Left-right determination factor 1 (Lefty1) in Mus musculus

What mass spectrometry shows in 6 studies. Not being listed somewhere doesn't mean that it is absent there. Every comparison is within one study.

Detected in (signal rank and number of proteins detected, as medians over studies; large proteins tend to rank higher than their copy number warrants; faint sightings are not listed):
embryonic stem cells [#3200 of 7200 (5 studies, 790 to 4500)]

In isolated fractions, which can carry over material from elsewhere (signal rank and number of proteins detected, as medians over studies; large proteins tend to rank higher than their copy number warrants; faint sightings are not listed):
pluripotent stem cells, chromatin [#1700 of 5600 (1 study)]

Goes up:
mouse embryonic stem cells (E14TG2a) differentiated towards epiblast-like cells; 24 h of epiblast-like cell induction vs untreated: 4.2-fold (n=4)
mouse embryonic stem cells (E14TG2a) differentiated towards epiblast-like cells; 48 h of epiblast-like cell induction vs untreated: 7-fold (n=4)
mouse embryonic stem cells (E14TG2a) differentiated towards epiblast-like cells; 72 h of epiblast-like cell induction vs untreated: 5.7-fold (n=4)

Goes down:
female 1.8 XX mouse embryonic stem cells; XO vs XX wild type: 1.7-fold (n=6)